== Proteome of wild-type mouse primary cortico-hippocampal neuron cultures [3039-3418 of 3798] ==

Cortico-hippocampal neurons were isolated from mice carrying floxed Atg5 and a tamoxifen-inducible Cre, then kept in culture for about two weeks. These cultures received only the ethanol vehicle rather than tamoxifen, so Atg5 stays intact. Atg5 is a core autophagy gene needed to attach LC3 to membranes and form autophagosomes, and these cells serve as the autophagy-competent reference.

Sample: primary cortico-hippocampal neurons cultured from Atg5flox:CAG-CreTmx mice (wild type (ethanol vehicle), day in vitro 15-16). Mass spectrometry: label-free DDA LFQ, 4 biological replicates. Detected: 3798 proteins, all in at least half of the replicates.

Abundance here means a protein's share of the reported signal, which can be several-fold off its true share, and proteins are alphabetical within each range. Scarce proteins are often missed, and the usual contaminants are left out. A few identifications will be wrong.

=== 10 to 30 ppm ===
Gene name	Protein id	Name
Pdk3	Q922H2	[Pyruvate dehydrogenase (acetyl-transferring)] kinase isozyme 3, mitochondrial

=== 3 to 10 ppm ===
Gene	Protein id	Name
Abca3	Q8R420	Phospholipid-transporting ATPase ABCA3
Abcb6	Q9DC29	ATP-binding cassette sub-family B member 6
Abcb7	Q61102	Iron-sulfur clusters transporter ABCB7, mitochondrial
Abhd14b	Q8VCR7	Putative protein-lysine deacylase ABHD14B
Abhd17b	Q7M759	Alpha/beta hydrolase domain-containing protein 17B
Acbd5	Q5XG73	Acyl-CoA-binding domain-containing protein 5
Acbd6	Q9D061	Acyl-CoA-binding domain-containing protein 6
Adcy1	O88444	Adenylate cyclase type 1
Akap1	O08715	A-kinase anchor protein 1, mitochondrial
Akap9	Q70FJ1	A-kinase anchor protein 9
Akr1b7	P21300	Aldo-keto reductase family 1 member B7
Anapc5	Q8BTZ4	Anaphase-promoting complex subunit 5
Angptl3	Q9R182	Angiopoietin-related protein 3
Ankib1	Q6ZPS6	Ankyrin repeat and IBR domain-containing protein 1
Anxa4	P97429	Annexin A4
Ap1s1	P61967	AP-1 complex subunit sigma-1A
Apbb1	Q9QXJ1	Amyloid beta precursor protein binding family B member 1
Arhgap23	Q69ZH9	Rho GTPase-activating protein 23
Arhgdib	Q61599	Rho GDP-dissociation inhibitor 2
Arid1a	A2BH40	AT-rich interactive domain-containing protein 1A
Arl2	Q9D0J4	ADP-ribosylation factor-like protein 2
Armcx3	Q8BHS6	Armadillo repeat-containing X-linked protein 3
Armh3	Q6PD19	Armadillo-like helical domain-containing protein 3
Armt1	A6H630	Damage-control phosphatase ARMT1
Arpp21	Q9DCB4	cAMP-regulated phosphoprotein 21
Ate1	Q9Z2A5	Arginyl-tRNA--protein transferase 1
Atg4b	Q8BGE6	Cysteine protease ATG4B
B4gat1	Q8BWP8	Beta-1,4-glucuronyltransferase 1
Babam1	Q3UI43	BRISC and BRCA1-A complex member 1
Bcat2	O35855	Branched-chain-amino-acid aminotransferase, mitochondrial
Bcl2l1	Q64373	Bcl-2-like protein 1
Bid	P70444	BH3-interacting domain death agonist
Bltp3b	A2RSJ4	Bridge-like lipid transfer protein family member 3B
Cacna1b	O55017	Voltage-dependent N-type calcium channel subunit alpha-1B
Cacnb4	Q8R0S4	Voltage-dependent L-type calcium channel subunit beta-4
Calcoco1	Q8CGU1	Calcium-binding and coiled-coil domain-containing protein 1
Capn1	O35350	Calpain-1 catalytic subunit
Cbs	Q91WT9	Cystathionine beta-synthase
Ccdc90b	Q8C3X2	Coiled-coil domain-containing protein 90B, mitochondrial
Ccn3	Q64299	CCN family member 3
Cd180	Q62192	CD180 antigen
Cdk16	Q04735	Cyclin-dependent kinase 16
Chid1	Q922Q9	Chitinase domain-containing protein 1
Chkb	O55229	Choline/ethanolamine kinase
Chn1	Q91V57	N-chimaerin
Ciao1	Q99KN2	Probable cytosolic iron-sulfur protein assembly protein CIAO1
Cisd2	Q9CQB5	CDGSH iron-sulfur domain-containing protein 2
Clcn7	O70496	H(+)/Cl(-) exchange transporter 7
Clec2l	P0C7M9	C-type lectin domain family 2 member L
Clpx	Q9JHS4	ATP-dependent clpX-like chaperone, mitochondrial
Cmpk2	Q3U5Q7	UMP-CMP kinase 2, mitochondrial
Cmtr1	Q9DBC3	Cap-specific mRNA (nucleoside-2'-O-)-methyltransferase 1
Cnot7	Q60809	CCR4-NOT transcription complex subunit 7
Cnr1	P47746	Cannabinoid receptor 1
Cntnap1	O54991	Contactin-associated protein 1
Coa3	Q9D2R6	Cytochrome c oxidase assembly factor 3 homolog, mitochondrial
Cobll1	Q3UMF0	Cordon-bleu protein-like 1
Commd10	Q8JZY2	COMM domain-containing protein 10
Commd4	Q9CQ02	COMM domain-containing protein 4
Commd8	Q9CZG3	COMM domain-containing protein 8
Cox15	Q8BJ03	Heme A synthase COX15
Cracd	Q5PR69	Capping protein-inhibiting regulator of actin dynamics
Csrp2	P97314	Cysteine and glycine-rich protein 2
Cstf1	Q99LC2	Cleavage stimulation factor subunit 1
Cuta	Q9CQ89	Protein CutA
Cyth1	Q9QX11	Cytohesin-1
Cyth3	O08967	Cytohesin-3
Ddx3y	Q62095	ATP-dependent RNA helicase DDX3Y
Degs1	O09005	Sphingolipid delta(4)-desaturase DES1
Dguok	Q9QX60	Deoxyguanosine kinase, mitochondrial
Dhcr24	Q8VCH6	Delta(24)-sterol reductase
Dhx36	Q8VHK9	ATP-dependent DNA/RNA helicase DHX36
Diablo	Q9JIQ3	Diablo IAP-binding mitochondrial protein
Dis3l2	Q8CI75	DIS3-like exonuclease 2
Dnah5	Q8VHE6	Dynein axonemal heavy chain 5
Dnaja3	Q99M87	DnaJ homolog subfamily A member 3, mitochondrial
Dnaja4	Q9JMC3	DnaJ homolog subfamily A member 4
Dock1	Q8BUR4	Dedicator of cytokinesis protein 1
Dpm1	O70152	Dolichol-phosphate mannosyltransferase subunit 1
Dpm3	Q9D1Q4	Dolichol-phosphate mannosyltransferase subunit 3
Dpp7	Q9ET22	Dipeptidyl peptidase 2
Dyrk1a	Q61214	Dual specificity tyrosine-phosphorylation-regulated kinase 1A
Ednrb	P48302	Endothelin receptor type B
Efr3b	Q6ZQ18	Protein EFR3 homolog B
Ehbp1	Q69ZW3	EH domain-binding protein 1
Eif2b1	Q99LC8	Translation initiation factor eIF2B subunit alpha
Eif2b4	Q61749	Translation initiation factor eIF2B subunit delta
Elac2	Q80Y81	Zinc phosphodiesterase ELAC protein 2
Elavl3	Q60900	ELAV-like protein 3
Elmod1	Q3V1U8	ELMO domain-containing protein 1
Elp4	Q9ER73	Elongator complex protein 4
Eps15	P42567	Epidermal growth factor receptor substrate 15
Erbin	Q80TH2	Erbin
Exoc6	Q8R313	Exocyst complex component 6
Faah	O08914	Fatty-acid amide hydrolase 1
Faap100	A2ACJ2	Fanconi anemia core complex-associated protein 100
Fam177a1	Q8BR63	Protein FAM177A1
Fam91a1	Q3UVG3	Protein FAM91A1
Far1	Q922J9	Fatty acyl-CoA reductase 1
Fbxo21	Q8VDH1	F-box only protein 21
Fbxo3	Q9DC63	F-box only protein 3
Fbxo6	Q9QZN4	F-box only protein 6
Fhip2a	Q8CDM8	FHF complex subunit HOOK interacting protein 2A
Fkbp10	Q61576	Peptidyl-prolyl cis-trans isomerase FKBP10
Fntb	Q8K2I1	Protein farnesyltransferase subunit beta
Fxr2	Q9WVR4	RNA-binding protein FXR2
G6pc3	Q6NSQ9	Glucose-6-phosphatase 3
Gabra1	P62812	Gamma-aminobutyric acid receptor subunit alpha-1
Gadd45gip1	Q9CR59	Large ribosomal subunit protein mL64
Ggps1	Q9WTN0	Geranylgeranyl pyrophosphate synthase
Gla	P51569	Alpha-galactosidase A
Gmppa	Q922H4	Mannose-1-phosphate guanylyltransferase regulatory subunit alpha
Gnb4	P29387	Guanine nucleotide-binding protein subunit beta-4
Gng5	Q80SZ7	Guanine nucleotide-binding protein G(I)/G(S)/G(O) subunit gamma-5
Golga2	Q921M4	Golgin subfamily A member 2
Golga3	P55937	Golgin subfamily A member 3
Gosr1	O88630	Golgi SNAP receptor complex member 1
Gosr2	O35166	Golgi SNAP receptor complex member 2
Gpaa1	Q9WTK3	GPI-anchor transamidase component GPAA1
Gpc2	Q8BKV1	Glypican-2
Gpr158	Q8C419	Metabotropic glycine receptor
Gramd1b	Q80TI0	Protein Aster-B
Grik2	P39087	Glutamate receptor ionotropic, kainate 2
Grsf1	Q8C5Q4	G-rich sequence factor 1
Gspt2	Q149F3	Eukaryotic peptide chain release factor GTP-binding subunit ERF3B
Gstm7	Q80W21	Glutathione S-transferase Mu 7
Gstz1	Q9WVL0	Maleylacetoacetate isomerase
Gtpbp1	O08582	GTP-binding protein 1
H3c1	P68433	Histone H3.1
Hacl1	Q9QXE0	2-hydroxyacyl-CoA lyase 1
Hdac4	Q6NZM9	Histone deacetylase 4
Hdhd5	Q91WM2	Haloacid dehalogenase-like hydrolase domain-containing 5
Hecw2	Q6I6G8	E3 ubiquitin-protein ligase HECW2
Hmbs	P22907	Porphobilinogen deaminase
Hmgb2	P30681	High mobility group protein B2
Hp	Q61646	Haptoglobin
Hs2st1	Q8R3H7	Heparan sulfate 2-O-sulfotransferase 1
Htatsf1	Q8BGC0	17S U2 SnRNP complex component HTATSF1
Iah1	Q9DB29	Isoamyl acetate-hydrolyzing esterase 1 homolog
Igf2	P09535	Insulin-like growth factor 2
Ilkap	Q8R0F6	Integrin-linked kinase-associated serine/threonine phosphatase 2C
Inpp5f	Q8CDA1	Phosphatidylinositide phosphatase SAC2
Ipo11	Q8K2V6	Importin-11
Isca2	Q9DCB8	Iron-sulfur cluster assembly 2 homolog, mitochondrial
Itga5	P11688	Integrin alpha-5
Jakmip1	Q8BVL9	Janus kinase and microtubule-interacting protein 1
Kcmf1	Q80UY2	E3 ubiquitin-protein ligase KCMF1
Kcna1	P16388	Potassium voltage-gated channel subfamily A member 1
Kcnd2	Q9Z0V2	A-type voltage-gated potassium channel KCND2
Kctd4	Q9D7X1	BTB/POZ domain-containing protein KCTD4
Kiaa1549	Q68FD9	UPF0606 protein KIAA1549
L3hypdh	Q9CXA2	Trans-L-3-hydroxyproline dehydratase
Lamtor2	Q9JHS3	Ragulator complex protein LAMTOR2
Larp1	Q6ZQ58	La-related protein 1
Lin7b	O88951	Protein lin-7 homolog B
Lman2l	P59481	VIP36-like protein
Lrp4	Q8VI56	Low-density lipoprotein receptor-related protein 4
Lrrc8c	Q8R502	Volume-regulated anion channel subunit LRRC8C
Lrrfip1	Q3UZ39	Leucine-rich repeat flightless-interacting protein 1
Lsm14b	Q8CGC4	Protein LSM14 homolog B
Lsm6	P62313	U6 snRNA-associated Sm-like protein LSm6
Ltn1	Q6A009	E3 ubiquitin-protein ligase listerin
Lyplal1	Q3UFF7	Lysophospholipase-like protein 1
Lysmd1	Q9D0E3	LysM and putative peptidoglycan-binding domain-containing protein 1
Man2c1	Q91W89	Alpha-mannosidase 2C1
Mapk14	P47811	Mitogen-activated protein kinase 14
Mcf2l	Q64096	Guanine nucleotide exchange factor DBS
Mef2c/Mef2a/Mef2d	Q8CFN5	Myocyte-specific enhancer factor 2C
Meis2/Meis1	P97367	Homeobox protein Meis2
Micos13	Q8R404	MICOS complex subunit MIC13
Micu3	Q9CTY5	Calcium uptake protein 3, mitochondrial
Minpp1	Q9Z2L6	Multiple inositol polyphosphate phosphatase 1
Mix23	Q8R3Q6	Protein MIX23
Mogs	Q80UM7	Mannosyl-oligosaccharide glucosidase
Mospd2	Q9CWP6	Motile sperm domain-containing protein 2
Mras	O08989	Ras-related protein M-Ras
Mrpl15	Q9CPR5	Large ribosomal subunit protein uL15m
Mrpl19	Q9D338	Large ribosomal subunit protein bL19m
Mrpl21	Q9D1N9	Large ribosomal subunit protein bL21m
Mrpl28	Q9D1B9	Large ribosomal subunit protein bL28m
Mrpl32	Q9DCI9	Large ribosomal subunit protein bL32m
Mrpl4	Q9DCU6	Large ribosomal subunit protein uL4m
Mrpl44	Q9CY73	Large ribosomal subunit protein mL44
Mrpl47	Q8K2Y7	Large ribosomal subunit protein uL29m
Mrpl50	Q8VDT9	Large ribosomal subunit protein mL50
Mrps28	Q9CY16	Small ribosomal subunit protein bS1m
Mrps30	Q9D0G0	Large ribosomal subunit protein mL65
Mrps31	Q61733	Small ribosomal subunit protein mS31
Mrps34	Q9JIK9	Small ribosomal subunit protein mS34
Mrps6	P58064	Small ribosomal subunit protein bS6m
Mrtfb	P59759	Myocardin-related transcription factor B
Mst1	P26928	Hepatocyte growth factor-like protein
Mta1	Q8K4B0	Metastasis-associated protein MTA1
Mtss2	Q6P9S0	Protein MTSS 2
Mvb12b	Q6KAU4	Multivesicular body subunit 12B
Mybbp1a	Q7TPV4	Myb-binding protein 1A
Myl6b	Q8CI43	Myosin light chain 6B
Mylk	Q6PDN3	Myosin light chain kinase, smooth muscle
Myof	Q69ZN7	Myoferlin
Naa35	Q6PHQ8	N-alpha-acetyltransferase 35, NatC auxiliary subunit
Nacad	Q5SWP3	NAC-alpha domain-containing protein 1
Nck1	Q99M51	SH2/SH3 adapter protein Nck1
Nck2	O55033	Cytoplasmic protein NCK2
Nckipsd	Q9ESJ4	NCK-interacting protein with SH3 domain
Ndufa3	Q9CQ91	NADH dehydrogenase [ubiquinone] 1 alpha subcomplex subunit 3
Necab2	Q91ZP9	N-terminal EF-hand calcium-binding protein 2
Necap2	Q9D1J1	Adaptin ear-binding coat-associated protein 2
Nlgn4l	B0F2B4	Neuroligin 4-like
Nos1	Q9Z0J4	Nitric oxide synthase 1
Nptx2	O70340	Neuronal pentraxin-2
Nr2f1	Q60632	COUP transcription factor 1
Nsun2	Q1HFZ0	RNA cytosine C(5)-methyltransferase NSUN2
Nubp2	Q9R061	Cytosolic Fe-S cluster assembly factor NUBP2
Nucb2	P81117	Nucleobindin-2
Nup210	Q9QY81	Nuclear pore membrane glycoprotein 210
Odr4	Q4PJX1	Protein odr-4 homolog
Os9	Q8K2C7	Protein OS-9
Osbpl9	A2A8Z1	Oxysterol-binding protein-related protein 9
Palmd	Q9JHU2	Palmdelphin
Pals1	Q9JLB2	Protein PALS1
Pank4	Q80YV4	4'-phosphopantetheine phosphatase
Parn	Q8VDG3	Poly(A)-specific ribonuclease PARN
Pbdc1	Q9D0B6	Protein PBDC1
Pcdh8	Q7TSK3	Protocadherin-8
Pck2	Q8BH04	Phosphoenolpyruvate carboxykinase [GTP], mitochondrial
Pcna	P17918	Proliferating cell nuclear antigen
Pcp4l1	Q6W8Q3	Purkinje cell protein 4-like protein 1
Pde10a	Q8CA95	cAMP and cAMP-inhibited cGMP 3',5'-cyclic phosphodiesterase 10A
Pde6d	O55057	Retinal rod rhodopsin-sensitive cGMP 3',5'-cyclic phosphodiesterase subunit delta
Pdpk1	Q9Z2A0	3-phosphoinositide-dependent protein kinase 1
Pdzd8	B9EJ80	PDZ domain-containing protein 8
Pelo	Q80X73	Protein pelota homolog
Pelp1	Q9DBD5	Proline-, glutamic acid- and leucine-rich protein 1
Pex14	Q9R0A0	Peroxisomal membrane protein PEX14
Pex5l	Q8C437	PEX5-related protein
Pgghg	Q8BP56	Protein-glucosylgalactosylhydroxylysine glucosidase
Phf5a	P83870	PHD finger-like domain-containing protein 5A
Pi4k2a	Q2TBE6	Phosphatidylinositol 4-kinase type 2-alpha
Pick1	Q62083	PRKCA-binding protein
Pigk	Q9CXY9	GPI-anchor transamidase
Pik3r1	P26450	Phosphatidylinositol 3-kinase regulatory subunit alpha
Pik3r4	Q8VD65	Phosphoinositide 3-kinase regulatory subunit 4
Pip4k2a	O70172	Phosphatidylinositol 5-phosphate 4-kinase type-2 alpha
Pithd1	Q8BWR2	PITH domain-containing protein 1
Pkn1	P70268	Serine/threonine-protein kinase N1
Plcl1	Q3USB7	Inactive phospholipase C-like protein 1
Plxna3	P70208	Plexin-A3
Pnn	O35691	Pinin
Pnpla8	Q8K1N1	Calcium-independent phospholipase A2-gamma
Pnpt1	Q8K1R3	Polyribonucleotide nucleotidyltransferase 1, mitochondrial
Ppif	Q99KR7	Peptidyl-prolyl cis-trans isomerase F, mitochondrial
Ppp1r12c	Q3UMT1	Protein phosphatase 1 regulatory subunit 12C
Ppp1r8	Q8R3G1	Nuclear inhibitor of protein phosphatase 1
Ppp4r1	Q8K2V1	Serine/threonine-protein phosphatase 4 regulatory subunit 1
Prkci	Q62074	Protein kinase C iota type
Psmf1	Q8BHL8	Proteasome inhibitor PI31 subunit
Ptp4a2	O70274	Protein tyrosine phosphatase type IVA 2
Ptpn5	P54830	Tyrosine-protein phosphatase non-receptor type 5
Ptprj	Q64455	Receptor-type tyrosine-protein phosphatase eta
Purg	Q8R4E6	Purine-rich element-binding protein gamma
Q3UE31	Q3UE31	Uncharacterized protein KIAA0930 homolog
Q6PIU9	Q6PIU9	Uncharacterized protein FLJ45252 homolog
Q9CYI0	Q9CYI0	Protein Njmu-R1
Q9CYS6	Q9CYS6	Uncharacterized protein C2orf72 homolog
Rab23	P35288	Ras-related protein Rab-23
Rab2b	P59279	Ras-related protein Rab-2B
Rab33a	P97950	Ras-related protein Rab-33A
Rabl6	Q5U3K5	Rab-like protein 6
Ranbp6	Q8BIV3	Ran-binding protein 6
Ranbp9	P69566	Ran-binding protein 9
Rap1gap2	Q5SVL6	Rap1 GTPase-activating protein 2
Rasa3	Q60790	Ras GTPase-activating protein 3
Rcan1	Q9JHG6	Calcipressin-1
Rdh14	Q9ERI6	Retinol dehydrogenase 14
Reps1	O54916	RalBP1-associated Eps domain-containing protein 1
Rnf126	Q91YL2	E3 ubiquitin-protein ligase RNF126
Rnf20	Q5DTM8	E3 ubiquitin-protein ligase BRE1A
Rpe	Q8VEE0	Ribulose-phosphate 3-epimerase
Rprd1a	Q8VDS4	Regulation of nuclear pre-mRNA domain-containing protein 1A
Samd4b	Q80XS6	Protein Smaug homolog 2
Sars2	Q9JJL8	Serine--tRNA ligase, mitochondrial
Scg5	P12961	Neuroendocrine protein 7B2
Scoc	Q78YZ6	Short coiled-coil protein
Scrib	Q80U72	Protein scribble homolog
Scyl1	Q9EQC5	N-terminal kinase-like protein
Sdhaf2	Q8C6I2	Succinate dehydrogenase assembly factor 2, mitochondrial
Selenom	Q8VHC3	Selenoprotein M
Sez6l	Q6P1D5	Seizure 6-like protein
Sf3b6	P59708	Splicing factor 3B subunit 6
Sh2b1	Q91ZM2	SH2B adapter protein 1
Sh3kbp1	Q8R550	SH3 domain-containing kinase-binding protein 1
Shoc2	O88520	Leucine-rich repeat protein SHOC-2
Sipa1l1	Q8C0T5	Signal-induced proliferation-associated 1-like protein 1
Slc12a9	Q99MR3	Solute carrier family 12 member 9
Slc20a2	Q80UP8	Sodium-dependent phosphate transporter 2
Slc25a51	Q5HZI9	Mitochondrial nicotinamide adenine dinucleotide transporter SLC25A51
Slc33a1	Q99J27	Acetyl-coenzyme A transporter 1
Slc35b2	Q91ZN5	Adenosine 3'-phospho 5'-phosphosulfate transporter 1
Slc6a6	O35316	Sodium- and chloride-dependent taurine transporter
Slc9a7	Q8BLV3	Sodium/hydrogen exchanger 7
Slk	O54988	STE20-like serine/threonine-protein kinase
Smad4	P97471	Mothers against decapentaplegic homolog 4
Smc3	Q9CW03	Structural maintenance of chromosomes protein 3
Smyd5	Q3TYX3	Protein-lysine N-trimethyltransferase SMYD5
Snf8	Q9CZ28	Vacuolar-sorting protein SNF8
Snrk	Q8VDU5	SNF-related serine/threonine-protein kinase
Snrpa1	P57784	U2 small nuclear ribonucleoprotein A'
Snu13	Q9D0T1	NHP2-like protein 1
Sos1	Q62245	Son of sevenless homolog 1
Spcs1	Q9D958	Signal peptidase complex subunit 1
Specc1	Q5SXY1	Cytospin-B
Sphk2	Q9JIA7	Sphingosine kinase 2
Sppl2b	Q3TD49	Signal peptide peptidase-like 2B
Spryd7	Q3TFQ1	SPRY domain-containing protein 7
Srsf10	Q9R0U0	Serine/arginine-rich splicing factor 10
Srsf5	O35326	Serine/arginine-rich splicing factor 5
Srxn1	Q9D975	Sulfiredoxin-1
Stk4	Q9JI11	Serine/threonine-protein kinase 4
Stxbp3	Q60770	Syntaxin-binding protein 3
Stxbp6	Q8R3T5	Syntaxin-binding protein 6
Swap70	Q6A028	Switch-associated protein 70
Synj2bp	Q9D6K5	Synaptojanin-2-binding protein
Synpo2	Q91YE8	Synaptopodin-2
Tab1	Q8CF89	TGF-beta-activated kinase 1 and MAP3K7-binding protein 1
Taok2	Q6ZQ29	Serine/threonine-protein kinase TAO2
Tbc1d10b	Q8BHL3	TBC1 domain family member 10B
Tbc1d9b	Q5SVR0	TBC1 domain family member 9B
Tbcc	Q8VCN9	Tubulin-specific chaperone C
Tbrg4	Q91YM4	FAST kinase domain-containing protein 4
Tcp11l1	Q8BTG3	T-complex protein 11-like protein 1
Tdrkh	Q80VL1	Tudor and KH domain-containing protein
Tecpr1	Q80VP0	Tectonin beta-propeller repeat-containing protein 1
Tgm2	P21981	Protein-glutamine gamma-glutamyltransferase 2
Thoc2	B1AZI6	THO complex subunit 2
Thtpa	Q8JZL3	Thiamine-triphosphatase
Timm10b	Q9WV96	Mitochondrial import inner membrane translocase subunit Tim10 B
Tmeff1	Q6PFE7	Tomoregulin-1
Tmem205	Q91XE8	Transmembrane protein 205
Tnfaip8	Q921Z5	Tumor necrosis factor alpha-induced protein 8
Tomm6	Q9CQN3	Mitochondrial import receptor subunit TOM6 homolog
Tpm2	P58774	Tropomyosin beta chain
Tpmt	O55060	Thiopurine S-methyltransferase
Trappc1	Q5NCF2	Trafficking protein particle complex subunit 1
Triap1	Q9D8Z2	TP53-regulated inhibitor of apoptosis 1
Trip12	G5E870	E3 ubiquitin-protein ligase TRIP12
Tsr2	Q8C8T8	Pre-rRNA-processing protein TSR2 homolog
Ttc19	Q8CC21	Tetratricopeptide repeat protein 19, mitochondrial
Ttc7b	E9Q6P5	Tetratricopeptide repeat protein 7B
Ttyh2	Q3TH73	Protein tweety homolog 2
Tubg1/Tubg2	P83887	Tubulin gamma-1 chain
Uap1	Q91YN5	UDP-N-acetylhexosamine pyrophosphorylase
Ube2g1	P62254	Ubiquitin-conjugating enzyme E2 G1
Ubl7	Q91W67	Ubiquitin-like protein 7
Ublcp1	Q8BGR9	Ubiquitin-like domain-containing CTD phosphatase 1
Ubqln4	Q99NB8	Ubiquilin-4
Ubr1	O70481	E3 ubiquitin-protein ligase UBR1
Ubxn7	Q6P5G6	UBX domain-containing protein 7
Upp1	P52624	Uridine phosphorylase 1
Urod	P70697	Uroporphyrinogen decarboxylase
Uros	P51163	Uroporphyrinogen-III synthase
Usp10	P52479	Ubiquitin carboxyl-terminal hydrolase 10
Usp19	Q3UJD6	Ubiquitin carboxyl-terminal hydrolase 19
Usp46/Usp12	P62069	Ubiquitin carboxyl-terminal hydrolase 46
Usp8	Q80U87	Ubiquitin carboxyl-terminal hydrolase 8
Vamp4	O70480	Vesicle-associated membrane protein 4
Vamp7	P70280	Vesicle-associated membrane protein 7
Vangl2	Q91ZD4	Vang-like protein 2
Vasp	P70460	Vasodilator-stimulated phosphoprotein
Vipas39	Q8BGQ1	Spermatogenesis-defective protein 39 homolog
Wasf3	Q8VHI6	Actin-binding protein WASF3
Washc1	Q8VDD8	WASH complex subunit 1
Washc2	Q6PGL7	WASH complex subunit 2
Wdr11	Q8K1X1	WD repeat-containing protein 11
Wdr5	P61965	WD repeat-containing protein 5
Wdr6	Q99ME2	tRNA (34-2'-O)-methyltransferase regulator WDR6
Yars2	Q8BYL4	Tyrosine--tRNA ligase, mitochondrial
Zer1	Q80ZJ6	Protein zer-1 homolog
Znf428	Q8C1M2	Zinc finger protein 428
Zwint	Q9CQU5	Outer kinetochore KNL1 complex subunit ZWINT